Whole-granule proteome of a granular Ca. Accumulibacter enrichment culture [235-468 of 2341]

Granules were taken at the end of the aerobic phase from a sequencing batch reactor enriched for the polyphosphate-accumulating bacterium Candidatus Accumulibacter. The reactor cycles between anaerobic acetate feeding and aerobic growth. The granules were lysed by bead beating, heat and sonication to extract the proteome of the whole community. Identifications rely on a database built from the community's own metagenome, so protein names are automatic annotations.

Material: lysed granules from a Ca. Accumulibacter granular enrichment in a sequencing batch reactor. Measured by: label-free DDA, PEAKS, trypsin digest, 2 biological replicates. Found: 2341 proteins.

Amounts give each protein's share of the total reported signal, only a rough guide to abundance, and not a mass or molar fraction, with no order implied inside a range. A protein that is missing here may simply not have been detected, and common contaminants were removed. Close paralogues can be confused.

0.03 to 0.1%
BvO1_Prokka_03381 (Enoyl-[acyl-carrier-protein] reductase); BvO1_Prokka_03395 (Dihydrolipoyllysine-residue succinyltransferase component of 2-oxoglutarate dehydrogenase complex); BvO1_Prokka_03930 (hypothetical protein); BvO1_Prokka_05128 (putative parvulin-type peptidyl-prolyl cis-trans isomerase); BvO1_Prokka_05159 (hypothetical protein); BvO1_Prokka_05160 (hypothetical protein); BvO1_Prokka_06138 (Tungsten-containing aldehyde ferredoxin oxidoreductase); BvO1_Prokka_06145 (Ubiquinol-cytochrome c reductase iron-sulfur subunit); BvO1_Prokka_06146 (Cytochrome b); BvO1_Prokka_07473 (putative Fe(2+)-trafficking protein); BvO1_Prokka_07774 (hypothetical protein); BvO1_Prokka_08245 (hypothetical protein); BvO1_Prokka_08584 (hypothetical protein); BvO1_Prokka_100213 (hypothetical protein); BvO1_Prokka_101580 (hypothetical protein); BvO1_Prokka_105109 (hypothetical protein); BvO1_Prokka_105116 (hypothetical protein); BvO1_Prokka_109196 (Serine hydroxymethyltransferase); BvO1_Prokka_109314 (50S ribosomal protein L10); BvO1_Prokka_112336 (Fructose-bisphosphate aldolase); BvO1_Prokka_11415 (hypothetical protein); BvO1_Prokka_117715 (Acylpyruvase FAHD1 mitochondrial); BvO1_Prokka_11816 (Putative type VI secretion system protein VgrGB); BvO1_Prokka_11845 (GDP-mannose 6-dehydrogenase); BvO1_Prokka_11985 (Lactate-binding periplasmic protein).
BvO1_Prokka_12006 (Inorganic triphosphatase); BvO1_Prokka_12020 (Biotin carboxyl carrier protein); BvO1_Prokka_12041 (Putative phosphate permease); BvO1_Prokka_12042 (hypothetical protein); BvO1_Prokka_12044 (hypothetical protein); BvO1_Prokka_12083 (Protein YrdA); BvO1_Prokka_12157 (RutC family protein in vnfA 5'region); BvO1_Prokka_12161 (3-ketoacyl-CoA thiolase); BvO1_Prokka_12162 (putative 3-hydroxyacyl-CoA dehydrogenase); BvO1_Prokka_125530 (Enolase); BvO1_Prokka_125537 (Long-chain-fatty-acid--CoA ligase); BvO1_Prokka_125550 (hypothetical protein); BvO1_Prokka_125553 (hypothetical protein); BvO1_Prokka_125554 (Fatty acyl-CoA reductase); BvO1_Prokka_125577 (EPS I polysaccharide export outer membrane protein EpsA); BvO1_Prokka_125598 (putative ABC transporter phosphite binding protein PhnD1); BvO1_Prokka_126695 (Nitrogen regulatory protein P-II); BvO1_Prokka_126730 (D-3-phosphoglycerate dehydrogenase); BvO1_Prokka_126765 (Electron transfer flavoprotein subunit alpha); BvO1_Prokka_127636 (Fimbrial protein); BvO1_Prokka_127725 (Outer membrane protein W); BvO1_Prokka_129969 (hypothetical protein); BvO1_Prokka_13264 (UDP-glucose 6-dehydrogenase); BvO1_Prokka_15507 (Acetolactate synthase isozyme 1 large subunit); BvO1_Prokka_15547 (Acrylyl-CoA reductase AcuI).
BvO1_Prokka_15560 (putative cytochrome c oxidase subunit 1); BvO1_Prokka_16265 (hypothetical protein); BvO1_Prokka_16266 (hypothetical protein); BvO1_Prokka_16307 (Bifunctional purine biosynthesis protein PurH); BvO1_Prokka_16308 (Phosphoribosylamine--glycine ligase); BvO1_Prokka_16336 (50S ribosomal protein L21); BvO1_Prokka_16337 (50S ribosomal protein L27); BvO1_Prokka_16634 (Leu/Ile/Val-binding protein); BvO1_Prokka_16672 (Phosphoenolpyruvate carboxykinase); BvO1_Prokka_17654 (Trigger factor); BvO1_Prokka_20371 (hypothetical protein); BvO1_Prokka_20508 (Triosephosphate isomerase); BvO1_Prokka_20613 (50S ribosomal protein L17); BvO1_Prokka_20615 (30S ribosomal protein S4); BvO1_Prokka_20616 (30S ribosomal protein S11); BvO1_Prokka_20626 (30S ribosomal protein S8); BvO1_Prokka_20630 (50S ribosomal protein L14); BvO1_Prokka_20633 (50S ribosomal protein L16); BvO1_Prokka_20636 (30S ribosomal protein S19); BvO1_Prokka_20752 (Nodulation protein G); BvO1_Prokka_20965 (Methyl-accepting chemotaxis protein); BvO1_Prokka_21852 (Glutathione reductase); BvO1_Prokka_21996 (TonB-dependent receptor SusC); BvO1_Prokka_22252 (Glutaminase-asparaginase); BvO1_Prokka_22411 (cGAMP-activated phospholipase).
BvO1_Prokka_28346 (Sirohydrochlorin cobaltochelatase); BvO1_Prokka_28348 (Cobalt-precorrin-5B C(1)-methyltransferase); BvO1_Prokka_29337 (Outer membrane porin F); BvO1_Prokka_34303 (Elongation factor Tu); BvO1_Prokka_35268 (Chaperone protein HtpG); BvO1_Prokka_35289 (Aconitate hydratase A); BvO1_Prokka_35297 (Glutarate-semialdehyde dehydrogenase); BvO1_Prokka_35314 (50S ribosomal protein L13); BvO1_Prokka_35352 (Dihydrolipoyl dehydrogenase); BvO1_Prokka_35356 (sn-glycerol-3-phosphate-binding periplasmic protein UgpB); BvO1_Prokka_35367 (Branched-chain-amino-acid aminotransferase); BvO1_Prokka_35379 (Toxin subunit YenA2); BvO1_Prokka_36028 (Type IV pilus biogenesis factor PilY1); BvO1_Prokka_36033 (Fimbrial protein); BvO1_Prokka_36043 (hypothetical protein); BvO1_Prokka_36054 (putative GST-like protein YibF); BvO1_Prokka_36060 (Sec translocon accessory complex subunit YajC); BvO1_Prokka_36066 (Pyruvate synthase subunit PorC); BvO1_Prokka_36071 (hypothetical protein); BvO1_Prokka_36072 ((2S)-methylsuccinyl-CoA dehydrogenase); BvO1_Prokka_36073 (Mesaconyl-CoA hydratase); BvO1_Prokka_37131 (UDP-sulfoquinovose synthase); BvO1_Prokka_38752 (Non-hemolytic phospholipase C); BvO1_Prokka_39869 (CRISPR system Cascade subunit CasC); BvO1_Prokka_40128 (Outer membrane porin F).
BvO1_Prokka_40456 (2-oxoacid:ferredoxin oxidoreductase 2 subunit alpha); BvO1_Prokka_40464 (Aspartate 1-decarboxylase); BvO1_Prokka_41639 (2 3-bisphosphoglycerate-dependent phosphoglycerate mutase); BvO1_Prokka_43408 (hypothetical protein); BvO1_Prokka_43412 (4-alpha-glucanotransferase); BvO1_Prokka_43417 (Glutamate/aspartate import solute-binding protein); BvO1_Prokka_43438 (Acyl carrier protein); BvO1_Prokka_43439 (3-oxoacyl-[acyl-carrier-protein] synthase 2); BvO1_Prokka_43464 (Arylsulfatase); BvO1_Prokka_43914 (hypothetical protein); BvO1_Prokka_45377 (L-cystine-binding protein FliY); BvO1_Prokka_46310 (hypothetical protein); BvO1_Prokka_46399 (hypothetical protein); BvO1_Prokka_46421 (Argininosuccinate synthase); BvO1_Prokka_46638 (Electron transfer flavoprotein-ubiquinone oxidoreductase); BvO1_Prokka_46651 (Hemolytic phospholipase C); BvO1_Prokka_47192 (Bicarbonate transporter BicA); BvO1_Prokka_47271 (Peptidoglycan-associated lipoprotein); BvO1_Prokka_47288 (Aspartate--tRNA(Asp/Asn) ligase); BvO1_Prokka_51736 (50S ribosomal protein L25); BvO1_Prokka_51774 (Adenylosuccinate synthetase); BvO1_Prokka_51782 (30S ribosomal protein S1); BvO1_Prokka_51787 (ADP-L-glycero-D-manno-heptose-6-epimerase); BvO1_Prokka_51800 (30S ribosomal protein S2); BvO1_Prokka_51808 (Outer membrane protein assembly factor BamA).
BvO1_Prokka_57387 (Phosphate starvation-inducible protein PsiF); BvO1_Prokka_57415 (Isovaleryl-CoA dehydrogenase mitochondrial); BvO1_Prokka_60197 (Outer membrane protein A); BvO1_Prokka_63646 (Outer membrane porin protein 32); BvO1_Prokka_64208 (Fimbrial assembly protein PilQ); BvO1_Prokka_64213 (NAD(P) transhydrogenase subunit beta); BvO1_Prokka_64216 (Glutamate synthase); BvO1_Prokka_66254 (Protein oar); BvO1_Prokka_67161 (hypothetical protein); BvO1_Prokka_68453 (Cold shock-like protein CspA); BvO1_Prokka_71312 (50S ribosomal protein L28); BvO1_Prokka_71823 (ATP synthase subunit delta); BvO1_Prokka_77464 (hypothetical protein); BvO1_Prokka_77468 (hypothetical protein); BvO1_Prokka_77498 (Intermembrane phospholipid transport system lipoprotein MlaA); BvO1_Prokka_77752 (Tail sheath protein); BvO1_Prokka_78238 (Fimbrial protein); BvO1_Prokka_78356 (hypothetical protein); BvO1_Prokka_78363 (Tellurium resistance protein TerX); BvO1_Prokka_78365 (Tellurium resistance protein TerD); BvO1_Prokka_78611 (Superoxide dismutase); BvO1_Prokka_78640 (Caffeate CoA-transferase); BvO1_Prokka_80605 (50S ribosomal protein L9); BvO1_Prokka_80607 (30S ribosomal protein S6); BvO1_Prokka_80619 (Outer membrane protein assembly factor BamB).
BvO1_Prokka_86276 (Iron uptake protein A1); BvO1_Prokka_86284 (hypothetical protein); BvO1_Prokka_86289 (hypothetical protein); BvO1_Prokka_86291 (hypothetical protein); BvO1_Prokka_89618 (Outer membrane porin protein); BvO1_Prokka_90329 (hypothetical protein); BvO1_Prokka_93265 (Cyanophycin synthetase); BvO1_Prokka_93266 (Cyanophycin synthetase); BvO1_Prokka_93275 (NADH-quinone oxidoreductase subunit D); BvO1_Prokka_93278 (NADH-ubiquinone oxidoreductase 75 kDa subunit); BvO1_Prokka_98369 (Acetyl-coenzyme A synthetase); BvO2_Prokka_64922 (hypothetical protein); BvO4_Prokka_09571 (hypothetical protein); BvO4_Prokka_141038 (Outer membrane porin F); BvO4_Prokka_91018 (Aminomethyltransferase).

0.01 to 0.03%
BvO1_Prokka_04792 (Putative RNA-binding protein RbpE); BvO1_Prokka_04795 (Crotonyl-CoA carboxylase/reductase); BvO1_Prokka_04920 (High-potential iron-sulfur protein); BvO1_Prokka_05901 (~~~hcf136~~~Ycf48-like protein); BvO1_Prokka_07787 (Quinone oxidoreductase); BvO1_Prokka_08583 (hypothetical protein); BvO1_Prokka_09089 (Alkyl hydroperoxide reductase C); BvO1_Prokka_103903 (Threonine--tRNA ligase); BvO1_Prokka_107156 (TonB-dependent receptor SusC); BvO1_Prokka_109193 (Protein translocase subunit SecA); BvO1_Prokka_109313 (50S ribosomal protein L7/L12); BvO1_Prokka_11812 (hypothetical protein); BvO1_Prokka_11825 (hypothetical protein); BvO1_Prokka_11851 (hypothetical protein); BvO1_Prokka_11969 (Leu/Ile/Val-binding protein); BvO1_Prokka_12016 (Ribonuclease R); BvO1_Prokka_126715 (Bifunctional protein PutA); BvO1_Prokka_15120 (Glutamate-pyruvate aminotransferase AlaA).
BvO1_Prokka_15509 (CBS domain-containing protein YhcV); BvO1_Prokka_16354 (O-succinylhomoserine sulfhydrylase); BvO1_Prokka_17655 (ATP-dependent Clp protease proteolytic subunit); BvO1_Prokka_20629 (50S ribosomal protein L24); BvO1_Prokka_20971 (Superoxide dismutase); BvO1_Prokka_23058 (Constitutive lysine decarboxylase); BvO1_Prokka_23829 (hypothetical protein); BvO1_Prokka_25497 (Phosphomethylpyrimidine synthase); BvO1_Prokka_26134 (hypothetical protein); BvO1_Prokka_28351 (Cobalt-precorrin-5A hydrolase); BvO1_Prokka_35285 (hypothetical protein); BvO1_Prokka_35312 (N-acetyl-gamma-glutamyl-phosphate reductase); BvO1_Prokka_35323 (hypothetical protein); BvO1_Prokka_36068 (Malyl-CoA/beta-methylmalyl-CoA/citramalyl-CoA lyase); BvO1_Prokka_37760 (47 kDa outer membrane protein); BvO1_Prokka_40434 (Alpha-maltose-1-phosphate synthase); BvO1_Prokka_43419 (hypothetical protein); BvO1_Prokka_43444 (putative periplasmic serine endoprotease DegP-like protein).
BvO1_Prokka_45284 (Glycogen phosphorylase); BvO1_Prokka_46423 (Acetylornithine aminotransferase); BvO1_Prokka_46436 (Protein CapL); BvO1_Prokka_46645 (hypothetical protein); BvO1_Prokka_47281 (Elongation factor G-like protein); BvO1_Prokka_54456 (D-alanyl-D-alanine carboxypeptidase DacC); BvO1_Prokka_55771 (Leu/Ile/Val-binding protein); BvO1_Prokka_57384 (putative thiol:disulfide interchange protein DsbC); BvO1_Prokka_57394 (Protein RecA); BvO1_Prokka_63968 (Acetyl-CoA acetyltransferase); BvO1_Prokka_68591 (TonB-dependent receptor SusC); BvO1_Prokka_71311 (50S ribosomal protein L33); BvO1_Prokka_71804 (hypothetical protein); BvO1_Prokka_77499 (Intermembrane phospholipid transport system binding protein MlaC); BvO1_Prokka_77514 (Fused isobutyryl-CoA mutase); BvO1_Prokka_78405 (KaiC-like protein 2); BvO1_Prokka_78599 (Enoyl-CoA hydratase domain-containing protein 3 mitochondrial); BvO1_Prokka_78628 (Lysine--tRNA ligase).
BvO1_Prokka_78637 (hypothetical protein); BvO1_Prokka_80570 (hypothetical protein); BvO1_Prokka_80606 (30S ribosomal protein S18); BvO1_Prokka_85319 (hypothetical protein); BvO1_Prokka_86302 (Caffeate CoA-transferase); BvO1_Prokka_93273 (NADH-quinone oxidoreductase subunit B); BvO1_Prokka_93274 (NADH-quinone oxidoreductase subunit C); BvO1_Prokka_93280 (NADH-quinone oxidoreductase subunit I); BvO1_Prokka_98532 (hypothetical protein); BvO1_Prokka_99464 (hypothetical protein); BvO2_Prokka_46373 (Isocitrate lyase); BvO2_Prokka_58972 (hypothetical protein); BvO3_Prokka_52323 (Stringent starvation protein A); BvO4_Prokka_119528 (Propionyl-CoA carboxylase carboxyltransferase subunit); BvO4_Prokka_153062 (hypothetical protein).